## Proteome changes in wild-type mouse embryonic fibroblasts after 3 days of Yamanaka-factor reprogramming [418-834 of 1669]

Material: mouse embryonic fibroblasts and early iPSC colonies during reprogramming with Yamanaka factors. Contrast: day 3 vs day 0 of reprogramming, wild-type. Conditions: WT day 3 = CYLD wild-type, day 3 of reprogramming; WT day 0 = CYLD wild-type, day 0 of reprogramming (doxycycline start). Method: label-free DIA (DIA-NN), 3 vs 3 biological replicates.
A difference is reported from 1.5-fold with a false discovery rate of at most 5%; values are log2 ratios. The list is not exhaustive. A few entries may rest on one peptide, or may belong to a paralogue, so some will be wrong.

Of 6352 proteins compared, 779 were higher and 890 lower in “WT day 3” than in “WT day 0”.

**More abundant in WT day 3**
gene	name	log2 fold change	q
Mrrf	Ribosome-recycling factor, mitochondrial	+1.3	0.008
Mettl1	tRNA (guanine-N(7)-)-methyltransferase	+1.3	0.01
Keap1	Kelch-like ECH-associated protein 1	+1.3	0.01
Rbfa	Putative ribosome-binding factor A, mitochondrial	+1.3	0.008
Mtif3	Translation initiation factor IF-3, mitochondrial	+1.3	0.008
Pgm2l1	Glucose 1,6-bisphosphate synthase	+1.3	0.01
Gsr	Glutathione reductase, mitochondrial	+1.3	0.008
Ibtk	Inhibitor of Bruton tyrosine kinase	+1.3	0.005
Ephb6/Ephb3	Ephrin type-B receptor 6	+1.3	0.02
Imp4	U3 small nucleolar ribonucleoprotein protein IMP4	+1.3	0.005
Dhx33	ATP-dependent RNA helicase DHX33	+1.3	0.003
Rpp40	Ribonuclease P protein subunit p40	+1.3	0.01
Upp1	Uridine phosphorylase 1	+1.3	0.02
Akr1b1	Aldo-keto reductase family 1 member B1	+1.3	0.02
Gpi	Glucose-6-phosphate isomerase	+1.3	0.02
Pdss2	All trans-polyprenyl-diphosphate synthase PDSS2	+1.3	0.02
Ppfia3	Liprin-alpha-3	+1.3	0.04
Dna2/Upf1	DNA replication ATP-dependent helicase/nuclease DNA2	+1.3	0.02
Eif2b1	Translation initiation factor eIF2B subunit alpha	+1.3	0.006
Naa10	N-alpha-acetyltransferase 10	+1.3	0.009
Elp2	Elongator complex protein 2	+1.2	0.002
Top3a/Top3b	DNA topoisomerase 3-alpha	+1.2	0.03
Ppil1	Peptidyl-prolyl cis-trans isomerase-like 1	+1.2	0.008
Dut	Deoxyuridine 5'-triphosphate nucleotidohydrolase	+1.2	0.02
Itpr1/Itpr3/Itpr2	Inositol 1,4,5-trisphosphate-gated calcium channel ITPR1	+1.2	0.01
Tmem87a	Transmembrane protein 87A	+1.2	0.02
Eef1akmt1	EEF1A lysine methyltransferase 1	+1.2	0.05
Ubtf	Nucleolar transcription factor 1	+1.2	0.004
Ppp5c	Serine/threonine-protein phosphatase 5	+1.2	0.03
Dcaf1	DDB1- and CUL4-associated factor 1	+1.2	0.01
Ric8a	Chaperone Ric-8A	+1.2	0.02
Grpel1	GrpE protein homolog 1, mitochondrial	+1.2	0.01
Crls1	Cardiolipin synthase (CMP-forming)	+1.2	0.01
Eif5a/Eif5a2	Eukaryotic translation initiation factor 5A-1	+1.2	0.04
Abhd11	sn-1-specific diacylglycerol lipase ABHD11	+1.2	0.005
Baiap2l1	BAR/IMD domain-containing adapter protein 2-like 1	+1.2	0.03
Ddx52	Probable ATP-dependent RNA helicase DDX52	+1.2	0.004
Ppia	Peptidyl-prolyl cis-trans isomerase A	+1.2	0.03
Mlf2	Myeloid leukemia factor 2	+1.2	0.04
Acad9	Complex I assembly factor ACAD9, mitochondrial	+1.2	0.006
Ppp2r1b	Serine/threonine-protein phosphatase 2A 65 kDa regulatory subunit A beta isoform	+1.2	0.05
Anp32b	Acidic leucine-rich nuclear phosphoprotein 32 family member B	+1.2	0.02
Tppp3	Tubulin polymerization-promoting protein family member 3	+1.2	0.05
Mettl26	Methyltransferase-like 26	+1.2	0.02
Adh5	Alcohol dehydrogenase class-3	+1.2	0.02
Lrrc57	Leucine-rich repeat-containing protein 57	+1.2	0.03
Hspa12b	Heat shock 70 kDa protein 12B	+1.2	0.02
Iba57	Iron-sulfur cluster assembly factor IBA57, mitochondrial	+1.2	0.04
Lrba	Lipopolysaccharide-responsive and beige-like anchor protein	+1.2	0.02
Ctsc	Dipeptidyl peptidase 1	+1.2	0.02
Qtrt2	Queuine tRNA-ribosyltransferase accessory subunit 2	+1.2	0.02
Atic	Bifunctional purine biosynthesis protein ATIC	+1.2	0.03
Adsl	Adenylosuccinate lyase	+1.2	0.03
Atg2b	Autophagy-related protein 2 homolog B	+1.2	0.02
Pnp	Purine nucleoside phosphorylase	+1.2	0.01
Mfsd2a	Sodium-dependent lysophosphatidylcholine symporter 1	+1.2	0.03
Hmces	Abasic site processing protein HMCES	+1.2	0.003
Cad	Multifunctional protein CAD	+1.2	0.005
Ccdc9	Coiled-coil domain-containing protein 9	+1.2	0.01
Gart	Trifunctional purine biosynthetic protein adenosine-3	+1.2	0.03
Prmt9	Protein arginine N-methyltransferase 9	+1.2	0.02
Mapre2	Microtubule-associated protein RP/EB family member 2	+1.2	0.01
Vcpkmt	Protein N-lysine methyltransferase METTL21D	+1.2	0.04
Cacybp	Calcyclin-binding protein	+1.2	0.02
Cox15	Heme A synthase COX15	+1.2	0.01
Ca13	Carbonic anhydrase 13	+1.2	0.006
Pold3	DNA polymerase delta subunit 3	+1.2	0.02
Srsf5/Srsf6/Srsf4	Serine/arginine-rich splicing factor 5	+1.2	0.02
Prps1	Ribose-phosphate pyrophosphokinase 1	+1.2	0.008
Cnot8	CCR4-NOT transcription complex subunit 8	+1.2	0.04
Mrpl43	Large ribosomal subunit protein mL43	+1.2	0.04
Got1	Aspartate aminotransferase, cytoplasmic	+1.2	0.03
Kars1	Lysine--tRNA ligase	+1.2	0.006
Mrpl1	Large ribosomal subunit protein uL1m	+1.2	0.004
Stk3/Stk4	Serine/threonine-protein kinase 3	+1.2	0.02
Arpc1a	Actin-related protein 2/3 complex subunit 1A	+1.1	0.01
Elavl2	ELAV-like protein 2	+1.1	0.04
Bpnt1	3'(2'),5'-bisphosphate nucleotidase 1	+1.1	0.04
Hax1	HCLS1-associated protein X-1	+1.1	0.02
Tomm34	Mitochondrial import receptor subunit TOM34	+1.1	0.01
Trmt5	tRNA (guanine(37)-N(1))-methyltransferase	+1.1	0.03
Mlh1	DNA mismatch repair protein Mlh1	+1.1	0.01
Rrp7a	Ribosomal RNA-processing protein 7 homolog A	+1.1	0.004
Afg1l	AFG1-like ATPase	+1.1	0.03
Polr1e	DNA-directed RNA polymerase I subunit RPA49	+1.1	0.01
Q3UE31	Uncharacterized protein KIAA0930 homolog	+1.1	0.02
Pisd	Phosphatidylserine decarboxylase proenzyme, mitochondrial	+1.1	0.005
Tex30	Testis-expressed protein 30	+1.1	0.02
Dnajc21	DnaJ homolog subfamily C member 21	+1.1	0.008
Mak16	Protein MAK16 homolog	+1.1	0.01
Hspa14	Heat shock 70 kDa protein 14	+1.1	0.006
Daglb	Diacylglycerol lipase-beta	+1.1	0.009
Nmt2	Glycylpeptide N-tetradecanoyltransferase 2	+1.1	0.008
Jmjd7	Bifunctional peptidase and (3S)-lysyl hydroxylase Jmjd7	+1.1	0.04
Sap30	Histone deacetylase complex subunit SAP30	+1.1	0.01
0610012G03Rik	RIKEN cDNA 0610012G03 gene	+1.1	0.005
Mat2b	Methionine adenosyltransferase 2 subunit beta	+1.1	0.01
Adh7	All-trans-retinol dehydrogenase [NAD(+)] ADH7	+1.1	0.02
Plscr1	Phospholipid scramblase 1	+1.1	0.04
Lap3	Cytosol aminopeptidase	+1.1	0.01
Fmc1	Protein FMC1 homolog	+1.1	0.03
Tsfm	Elongation factor Ts, mitochondrial	+1.1	0.004
Med18	Mediator of RNA polymerase II transcription subunit 18	+1.1	0.02
Nudcd1	NudC domain-containing protein 1	+1.1	0.04
Lyplal1	Lysophospholipase-like protein 1	+1.1	0.03
Pa2g4	Proliferation-associated protein 2G4	+1.1	0.01
Hars1	Histidine--tRNA ligase, cytoplasmic	+1.1	0.02
Kif13a	Kinesin-like protein KIF13A	+1.1	0.03
Pecr	Peroxisomal trans-2-enoyl-CoA reductase	+1.1	0.004
Rnaseh2a	Ribonuclease H2 subunit A	+1.1	0.05
Fkbp5	Peptidyl-prolyl cis-trans isomerase FKBP5	+1.1	0.003
Pgd	6-phosphogluconate dehydrogenase, decarboxylating	+1.1	0.05
Epb41	Protein 4.1	+1.1	0.006
Polr2h	DNA-directed RNA polymerases I, II, and III subunit RPABC3	+1.1	0.008
Parp1	Poly [ADP-ribose] polymerase 1	+1.1	0.003
Adi1	Acireductone dioxygenase	+1.1	0.03
Lactb2	Endoribonuclease LACTB2	+1.1	0.05
Nif3l1	NIF3-like protein 1	+1.1	0.004
Dclk1	Serine/threonine-protein kinase DCLK1	+1.1	0.02
Msh2	DNA mismatch repair protein Msh2	+1.1	0.005
2700097O09Rik	RIKEN cDNA 2700097O09 gene	+1.1	0.04
Elp1	Elongator complex protein 1	+1.1	0.02
Nap1l1/Nap1l4	Nucleosome assembly protein 1-like 1	+1.1	0.02
Rad18	E3 ubiquitin-protein ligase RAD18	+1.1	0.05
Nudcd3	NudC domain-containing protein 3	+1.1	0.04
Ccdc50	Coiled-coil domain-containing protein 50	+1.1	0.008
Adissp	Adipose-secreted signaling protein	+1.1	0.03
Prep	Prolyl endopeptidase	+1.1	0.03
Dalrd3	DALR anticodon-binding domain-containing protein 3	+1.1	0.04
Armc6	Armadillo repeat-containing protein 6	+1.1	0.01
Pycr3	Pyrroline-5-carboxylate reductase 3	+1.1	0.03
Leo1	RNA polymerase-associated protein LEO1	+1.1	0.03
Prdx2	Peroxiredoxin-2	+1.1	0.02
Gtf2h2	General transcription factor IIH subunit 2	+1.1	0.02
Aamp	Angio-associated migratory protein	+1.1	0.03
Tango6	Transport and Golgi organization protein 6 homolog	+1.1	0.04
Prdx1	Peroxiredoxin-1	+1.1	0.04
Umps	Uridine 5'-monophosphate synthase	+1.1	0.01
Jmjd6	Bifunctional arginine demethylase and lysyl-hydroxylase JMJD6	+1.1	0.04
Hspa2/Hspa8	Heat shock-related 70 kDa protein 2	+1.0	0.03
Mat2a	S-adenosylmethionine synthase isoform type-2	+1.0	0.03
Utp23	rRNA-processing protein UTP23 homolog	+1.0	0.01
Gmpr2	GMP reductase 2	+1.0	0.04
Ica1	Islet cell autoantigen 1	+1.0	0.02
Aplf	Aprataxin and PNK-like factor	+1.0	0.03
Exosc7	Exosome complex exonuclease RRP42	+1.0	0.008
Mrpl48	Large ribosomal subunit protein mL48	+1.0	0.004
Dpp3	Dipeptidyl peptidase 3	+1.0	0.05
Eri1	3'-5' exoribonuclease 1	+1.0	0.01
Tut1	Speckle targeted PIP5K1A-regulated poly(A) polymerase	+1.0	0.006
Lsm4	U6 snRNA-associated Sm-like protein LSm4	+1.0	0.03
Bzw2	eIF5-mimic protein 1	+1.0	0.005
Aarsd1	Alanyl-tRNA editing protein Aarsd1	+1.0	0.02
Ncl	Nucleolin	+1.0	0.008
Stxbp2	Syntaxin-binding protein 2	+1.0	0.01
Noc3l	Nucleolar complex protein 3 homolog	+1.0	0.004
Glo1	Lactoylglutathione lyase	+1.0	0.05
Aars2	Alanine--tRNA ligase, mitochondrial	+1.0	0.02
Ppif	Peptidyl-prolyl cis-trans isomerase F, mitochondrial	+1.0	0.03
Dhx37	DEAH (Asp-Glu-Ala-His) box polypeptide 37	+1.0	0.003
Hsp90aa1/Hsp90ab1	Heat shock protein HSP 90-alpha	+1.0	0.03
Cct2	T-complex protein 1 subunit beta	+1.0	0.03
Dctd	Deoxycytidylate deaminase	+1.0	0.01
Hspa1l/Hspa2/Hspa1b/…	Heat shock 70 kDa protein 1-like	+1.0	0.04
Dars2	Aspartate--tRNA ligase, mitochondrial	+1.0	0.009
Scarb2	Lysosome membrane protein 2	+1.0	0.02
Ssbp1	Single-stranded DNA-binding protein, mitochondrial	+1.0	0.007
Cse1l	Exportin-2	+1.0	0.02
Mrpl20	Large ribosomal subunit protein bL20m	+1.0	0.008
Aven	Cell death regulator Aven	+1.0	0.03
Tma16	Translation machinery-associated protein 16	+1.0	0.02
Pepd	Xaa-Pro dipeptidase	+1.0	0.03
Myo19	Unconventional myosin-XIX	+1.0	0.04
Nsun5	28S rRNA (cytosine-C(5))-methyltransferase	+1.0	0.005
Ptprf	Receptor-type tyrosine-protein phosphatase F	+1.0	0.02
Dcps	m7GpppX diphosphatase	+1.0	0.02
Qtrt1	Queuine tRNA-ribosyltransferase catalytic subunit 1	+1.0	0.03
Ubr1	E3 ubiquitin-protein ligase UBR1	+1.0	0.02
Fkbp11	Peptidyl-prolyl cis-trans isomerase FKBP11	+1.0	0.01
Bysl	Bystin	+1.0	0.005
Macf1	Microtubule-actin cross-linking factor 1, isoforms 1/2/3/4	+1.0	0.006
Nmd3	60S ribosomal export protein NMD3	+1.0	0.02
Pycr2/Pycr1	Pyrroline-5-carboxylate reductase 2	+1.0	0.005
Adprs	ADP-ribosylhydrolase ARH3	+1.0	0.04
Hirip3	HIRA-interacting protein 3	+1.0	0.02
Hspbp1	Hsp70-binding protein 1	+1.0	0.03
Cfdp1	Craniofacial development protein 1	+1.0	0.05
Ppp2r5a	Serine/threonine-protein phosphatase 2A 56 kDa regulatory subunit alpha isoform	+1.0	0.02
Sfxn1	Sideroflexin-1	+1.0	0.01
Mtres1	Mitochondrial transcription rescue factor 1	+1.0	0.02
Slc7a1	High affinity cationic amino acid transporter 1	+1.0	0.02
Utp14b	U3 small nucleolar RNA-associated protein 14 homolog B	+1.0	0.03
Kdm3a	Lysine-specific demethylase 3A	+1.0	0.03
Heatr3	HEAT repeat-containing protein 3	+1.0	0.04
Mpp7	MAGUK p55 subfamily member 7	+1.0	0.04
Chmp2b	Charged multivesicular body protein 2b	+1.0	0.03
Cd9	CD9 antigen	+1.0	0.03
Mindy1	Ubiquitin carboxyl-terminal hydrolase MINDY-1	+1.0	0.007
Pno1	RNA-binding protein PNO1	+1.0	0.008
Wdr48	WD repeat-containing protein 48	+1.0	0.01
Nudt4	Diphosphoinositol polyphosphate phosphohydrolase 2	+1.0	0.05
Trub1	Pseudouridylate synthase TRUB1	+1.0	0.03
Nat10	RNA cytidine acetyltransferase	+1.0	0.008
Cyp4f16	Cytochrome P450, family 4, subfamily f, polypeptide 37	+1.0	0.05
Nob1	RNA-binding protein NOB1	+1.0	0.02
Atg7	Ubiquitin-like modifier-activating enzyme ATG7	+1.0	0.02
Mettl13	eEF1A lysine and N-terminal methyltransferase	+1.0	0.01
Rfc2	Replication factor C subunit 2	+1.0	0.008

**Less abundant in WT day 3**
symbol	protein name	log2 fold change	q
Esyt2	Extended synaptotagmin-2	-1.8	0.003
Dnajb5/Dnajb4	DnaJ homolog subfamily B member 5	-1.8	0.008
Chchd6	MICOS complex subunit Mic25	-1.8	0.006
Gpr176	G-protein coupled receptor 176	-1.8	0.005
Sh3kbp1	SH3 domain-containing kinase-binding protein 1	-1.8	0.001
Pptc7	Protein phosphatase PTC7 homolog	-1.8	0.02
Twsg1	Twisted gastrulation protein homolog 1	-1.8	0.007
Dab2	Disabled homolog 2	-1.8	0.0008
Afap1	Actin filament-associated protein 1	-1.8	0.003
Saysd1	SAYSvFN domain-containing protein 1	-1.8	0.02
Pgrmc1	Membrane-associated progesterone receptor component 1	-1.7	0.003
Acp2	Lysosomal acid phosphatase	-1.7	0.02
Ftl1	Ferritin light chain 1	-1.7	0.006
Timp2	Metalloproteinase inhibitor 2	-1.7	0.03
Ccdc102a	Coiled-coil domain-containing protein 102A	-1.7	0.003
Mgrn1	E3 ubiquitin-protein ligase MGRN1	-1.7	0.006
Per3	Period circadian protein homolog 3	-1.7	0.002
Q91WE4	UPF0729 protein C18orf32 homolog	-1.7	0.01
Ddr2	Discoidin domain-containing receptor 2	-1.7	0.002
Yaf2	YY1-associated factor 2	-1.7	0.02
Tnfaip2	Tumor necrosis factor alpha-induced protein 2	-1.7	0.002
Ctdspl2	CTD small phosphatase-like protein 2	-1.7	0.004
Zfp9	Zinc finger protein 9	-1.7	0.03
Ahnak2	AHNAK nucleoprotein 2	-1.7	0.004
Actg2/Acta1	Actin, gamma-enteric smooth muscle	-1.7	0.003
Cracd	Capping protein-inhibiting regulator of actin dynamics	-1.7	0.003
Fars2	Phenylalanine--tRNA ligase, mitochondrial	-1.7	0.005
Krt8/Prph/Vim/…	Keratin, type II cytoskeletal 8	-1.7	0.01
Mlycd	Malonyl-CoA decarboxylase, mitochondrial	-1.7	0.03
Ssr2	Translocon-associated protein subunit beta	-1.7	0.05
Zfp37	Zinc finger protein 37	-1.7	0.05
Itga5	Integrin alpha-5	-1.7	0.0009
Golm2	Protein GOLM2	-1.7	0.008
Dlg3	Disks large homolog 3	-1.6	0.003
Acox1	Peroxisomal acyl-coenzyme A oxidase 1	-1.6	0.03
Zyx	Zyxin	-1.6	0.02
Cox6b1	Cytochrome c oxidase subunit 6B1	-1.6	0.004
Marveld1	MARVEL domain-containing protein 1	-1.6	0.02
Epha2	Ephrin type-A receptor 2	-1.6	0.002
Aplp2	Amyloid beta precursor like protein 2	-1.6	0.01
Actbl2	Beta-actin-like protein 2	-1.6	0.02
Notch1	Neurogenic locus notch homolog protein 1	-1.6	0.04
Usp46	Ubiquitin carboxyl-terminal hydrolase 46	-1.6	0.03
Tapt1	Transmembrane anterior posterior transformation protein 1	-1.6	0.01
Dkk3	Dickkopf-related protein 3	-1.6	0.009
Tmem263	Transmembrane protein 263	-1.6	0.03
Synpo	Synaptopodin	-1.6	0.009
Sparc	SPARC	-1.6	0.001
Cox6c	Cytochrome c oxidase subunit 6C	-1.6	0.0009
Ndufa6	NADH dehydrogenase [ubiquinone] 1 alpha subcomplex subunit 6	-1.6	0.006
Sipa1l1	Signal-induced proliferation-associated 1-like protein 1	-1.6	0.005
Wtap	Pre-mRNA-splicing regulator WTAP	-1.6	0.01
Angptl2	Angiopoietin-related protein 2	-1.6	0.004
Sntb2	Beta-2-syntrophin	-1.6	0.03
Usp33	Ubiquitin carboxyl-terminal hydrolase 33	-1.6	0.01
Flot2	Flotillin-2	-1.6	0.002
Ttc38	Tetratricopeptide repeat protein 38	-1.6	0.02
Nid1	Nidogen-1	-1.6	0.01
Nkain4	Sodium/potassium-transporting ATPase subunit beta-1-interacting protein 4	-1.6	0.05
Ndufa12	NADH dehydrogenase [ubiquinone] 1 alpha subcomplex subunit 12	-1.6	0.01
Myo1f/Myo1h/Myo1c	Unconventional myosin-If	-1.6	0.008
Rhoq	Rho-related GTP-binding protein RhoQ	-1.6	0.009
Ly75	Lymphocyte antigen 75	-1.6	0.002
Serpinb9b	R86	-1.6	0.002
Atl3	Atlastin-3	-1.6	0.01
Aebp1	Adipocyte enhancer-binding protein 1	-1.6	0.005
Traf5	TNF receptor-associated factor 5	-1.6	0.04
Ybx1	Y-box-binding protein 1	-1.6	0.01
Ablim1	Actin-binding LIM protein 1	-1.6	0.01
Vim	Vimentin	-1.6	0.002
Cox7b	Cytochrome c oxidase subunit 7B, mitochondrial	-1.6	0.01
Kidins220	Kinase D-interacting substrate 220	-1.6	0.005
Abcc3/Abcc1	ATP-binding cassette sub-family C member 3	-1.6	0.02
Myo1b	Unconventional myosin-Ib	-1.5	0.005
Aldh1l2	Mitochondrial 10-formyltetrahydrofolate dehydrogenase	-1.5	0.03
Ube2j1	Ubiquitin-conjugating enzyme E2 J1	-1.5	0.02
Arl6ip6	ADP-ribosylation factor-like protein 6-interacting protein 6	-1.5	0.02
Loxl1	Lysyl oxidase homolog 1	-1.5	0.004
Sncg	Gamma-synuclein	-1.5	0.02
Dysf	Dysferlin	-1.5	0.01
Slc35e1	Solute carrier family 35 member E1	-1.5	0.02
Ndufa7	NADH dehydrogenase [ubiquinone] 1 alpha subcomplex subunit 7	-1.5	0.005
Anxa2	Annexin A2	-1.5	0.005
Mtco2	Cytochrome c oxidase subunit 2	-1.5	0.02
Yif1a	Protein YIF1A	-1.5	0.02
Rb1cc1	RB1-inducible coiled-coil protein 1	-1.5	0.002
P3h3	Prolyl 3-hydroxylase 3	-1.5	0.02
Ogdhl	oxoglutarate dehydrogenase (succinyl-transferring)	-1.5	0.03
Cyb5r1	NADH-cytochrome b5 reductase 1	-1.5	0.01
Mospd2	Motile sperm domain-containing protein 2	-1.5	0.008
P4ha3	Prolyl 4-hydroxylase subunit alpha-3	-1.5	0.002
Csrp1	Cysteine and glycine-rich protein 1	-1.5	0.02
Serpinb2	Plasminogen activator inhibitor 2, macrophage	-1.5	0.006
Tead1	Transcriptional enhancer factor TEF-1	-1.5	0.002
Aldh1a1/Aldh2/Aldh1b1	Aldehyde dehydrogenase 1A1	-1.5	0.02
Alcam	CD166 antigen	-1.5	0.001
Hdhd5	Haloacid dehalogenase-like hydrolase domain-containing 5	-1.5	0.002
Rhod	Rho-related GTP-binding protein RhoD	-1.5	0.006
Nab2	NGFI-A-binding protein 2	-1.5	0.006
Mprip	Myosin phosphatase Rho-interacting protein	-1.5	0.002
Bag3	BAG family molecular chaperone regulator 3	-1.5	0.04
Akap12	A-kinase anchor protein 12	-1.5	0.005
Tmem120a	Transmembrane protein 120A	-1.5	0.006
Sorcs2	VPS10 domain-containing receptor SorCS2	-1.5	0.01
Osbpl5	Oxysterol-binding protein-related protein 5	-1.5	0.01
Rras	Ras-related protein R-Ras	-1.5	0.009
Itgav	Integrin alpha-V	-1.5	0.003
Agl	Glycogen debranching enzyme	-1.5	0.005
Pip5k1a	Phosphatidylinositol 4-phosphate 5-kinase type-1 alpha	-1.5	0.002
Alg13	UDP-N-acetylglucosamine transferase subunit ALG13	-1.5	0.02
Fstl1	Follistatin-related protein 1	-1.5	0.01
Pbx1	Pre-B-cell leukemia transcription factor 1	-1.5	0.009
Ltbp1	Latent-transforming growth factor beta-binding protein 1	-1.5	0.02
Trpm7	Transient receptor potential cation channel subfamily M member 7	-1.5	0.03
Slc6a6	Sodium- and chloride-dependent taurine transporter	-1.5	0.002
Actb/Actg1	Actin, cytoplasmic 1	-1.5	0.002
Slc38a10	Solute carrier family 38 member 10	-1.4	0.02
Slc39a7	Zinc transporter SLC39A7	-1.4	0.02
Nfic	Nuclear factor 1 C-type	-1.4	0.01
Habp4	Intracellular hyaluronan-binding protein 4	-1.4	0.02
Esyt1	Extended synaptotagmin-1	-1.4	0.005
Rai14	Ankycorbin	-1.4	0.003
Ptk7	Inactive tyrosine-protein kinase 7	-1.4	0.004
Oxct1	Succinyl-CoA:3-ketoacid coenzyme A transferase 1, mitochondrial	-1.4	0.006
Col8a1	Collagen alpha-1(VIII) chain	-1.4	0.04
Fosl2	Fos-related antigen 2	-1.4	0.003
Snx9	Sorting nexin-9	-1.4	0.002
Tox2	TOX high mobility group box family member 2	-1.4	0.03
Plekhh2	Pleckstrin homology domain-containing family H member 2	-1.4	0.01
Dnajc5	DnaJ homolog subfamily C member 5	-1.4	0.02
Ndfip1	NEDD4 family-interacting protein 1	-1.4	0.003
Hmgn2	Non-histone chromosomal protein HMG-17	-1.4	0.01
Zzef1	Zinc finger ZZ-type and EF-hand domain-containing protein 1	-1.4	0.008
S100a4	Protein S100-A4	-1.4	0.003
Col7a1	Collagen alpha-1(VII) chain	-1.4	0.03
Dpy19l4	Probable C-mannosyltransferase DPY19L4	-1.4	0.05
Flnc	Filamin-C	-1.4	0.002
Lclat1	Lysocardiolipin acyltransferase 1	-1.4	0.009
Myof	Myoferlin	-1.4	0.002
Dnajc25	DnaJ homolog subfamily C member 25	-1.4	0.03
Emd	Emerin	-1.4	0.005
Prkca/Prkcb	Protein kinase C alpha type	-1.4	0.006
Ptprm	Receptor-type tyrosine-protein phosphatase mu	-1.4	0.008
Arf4/Arf5	ADP-ribosylation factor 4	-1.4	0.03
Inf2	Inverted formin-2	-1.4	0.004
Icmt	Protein-S-isoprenylcysteine O-methyltransferase	-1.4	0.006
Serpinh1	Serpin H1	-1.4	0.004
Fndc3b	Fibronectin type III domain-containing protein 3B	-1.4	0.003
Dbn1	Drebrin	-1.4	0.003
Lsp1	Lymphocyte-specific protein 1	-1.4	0.04
Adgra2	Adhesion G protein-coupled receptor A2	-1.4	0.009
Dnajb2	DnaJ homolog subfamily B member 2	-1.4	0.008
Apbb1	Amyloid beta precursor protein binding family B member 1	-1.4	0.03
Gcc1	GRIP and coiled-coil domain-containing protein 1	-1.4	0.01
Hmga1	High mobility group protein HMG-I/HMG-Y	-1.4	0.003
Yif1b	Protein YIF1B	-1.4	0.008
Pvr	Poliovirus receptor	-1.4	0.009
Yipf5	Protein YIPF5	-1.4	0.01
Epb41l3	Band 4.1-like protein 3	-1.4	0.001
Ndufs4	NADH dehydrogenase [ubiquinone] iron-sulfur protein 4, mitochondrial	-1.4	0.01
Septin8	Septin-8	-1.4	0.003
Sos1	Son of sevenless homolog 1	-1.4	0.01
Stk25	Serine/threonine-protein kinase 25	-1.4	0.03
Znf462	Zinc finger protein 462	-1.4	0.003
Gpx8	Probable glutathione peroxidase 8	-1.4	0.03
Mrs2	Magnesium transporter MRS2 homolog, mitochondrial	-1.4	0.02
Ripor1	Rho family-interacting cell polarization regulator 1	-1.4	0.002
Arid5b	AT-rich interactive domain-containing protein 5B	-1.4	0.01
Zfp36l2	mRNA decay activator protein ZFP36L2	-1.4	0.003
Sgpl1	Sphingosine-1-phosphate lyase 1	-1.4	0.006
Med15	Mediator of RNA polymerase II transcription subunit 15	-1.4	0.01
Mgst1	Microsomal glutathione S-transferase 1	-1.4	0.01
Gulp1	PTB domain-containing engulfment adapter protein 1	-1.4	0.004
Il6st	Interleukin-6 receptor subunit beta	-1.4	0.005
Fam8a1	Family with sequence similarity 8, member A1	-1.4	0.02
Myo1c	Unconventional myosin-Ic	-1.4	0.003
Golim4	Golgi integral membrane protein 4	-1.3	0.006
H6pd	GDH/6PGL endoplasmic bifunctional protein	-1.3	0.02
Stoml3	Stomatin-like protein 3	-1.3	0.02
Dnajb4	DnaJ homolog subfamily B member 4	-1.3	0.006
Adam9	Disintegrin and metalloproteinase domain-containing protein 9	-1.3	0.003
Anxa1	Annexin A1	-1.3	0.002
Gpnmb	Transmembrane glycoprotein NMB	-1.3	0.02
Tmem63a	Mechanosensitive cation channel TMEM63A	-1.3	0.01
Pclaf	PCNA-associated factor	-1.3	0.003
C1galt1	Glycoprotein-N-acetylgalactosamine 3-beta-galactosyltransferase 1	-1.3	0.004
Tmed9	Transmembrane emp24 domain-containing protein 9	-1.3	0.03
Leprot	Leptin receptor gene-related protein	-1.3	0.03
Susd6	Sushi domain-containing protein 6	-1.3	0.03
Map1a	Microtubule-associated protein 1A	-1.3	0.006
Mccc1	Methylcrotonoyl-CoA carboxylase subunit alpha, mitochondrial	-1.3	0.03
Kctd10	BTB/POZ domain-containing adapter for CUL3-mediated RhoA degradation protein 3	-1.3	0.008
Nes	Nestin	-1.3	0.005
Erlec1	Endoplasmic reticulum lectin 1	-1.3	0.04
Lrrk2	Leucine-rich repeat serine/threonine-protein kinase 2	-1.3	0.02
Nr2f2	COUP transcription factor 2	-1.3	0.02
Sqor	Sulfide:quinone oxidoreductase, mitochondrial	-1.3	0.03
Arhgef11	Rho guanine nucleotide exchange factor (GEF) 11	-1.3	0.03
Selenos	Selenoprotein S	-1.3	0.009
Sun2	SUN domain-containing protein 2	-1.3	0.005
Spats2l	SPATS2-like protein	-1.3	0.008
Myh14	Myosin-14	-1.3	0.003
Hnrnpdl	Heterogeneous nuclear ribonucleoprotein D-like	-1.3	0.01
Wfs1	Wolframin	-1.3	0.02
Lrp1	Prolow-density lipoprotein receptor-related protein 1	-1.3	0.02
Col18a1	Collagen alpha-1(XVIII) chain	-1.3	0.01
Calr	Calreticulin	-1.3	0.02
Lgals3	Galectin-3	-1.3	0.006
Tor1a	Torsin-1A	-1.3	0.03